## mapk14b, Mitogen-activated protein kinase 14B, Danio rerio [Q9DGE1]

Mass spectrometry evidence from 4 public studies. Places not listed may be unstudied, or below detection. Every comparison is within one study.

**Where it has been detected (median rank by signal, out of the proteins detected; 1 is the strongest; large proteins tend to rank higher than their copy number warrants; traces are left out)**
* liver [no. 1200 of 5200 (1 study)]
* atrium [no. 1900 of 5300 (1 study)]
* ventricle [no. 2000 of 5000 (1 study)]
* larval trunk [no. 3500 of 6800 (1 study)]

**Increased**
* zebrafish PAC2 embryonic cell line cultured cells; day 28 (late stationary phase) vs day 4 (early exponential phase): 2.2-fold (n=3)
* zebrafish PAC2 embryonic cell line cultured cells; day 18 (early stationary phase) vs day 7 (mid-exponential phase): 1.5-fold (n=3)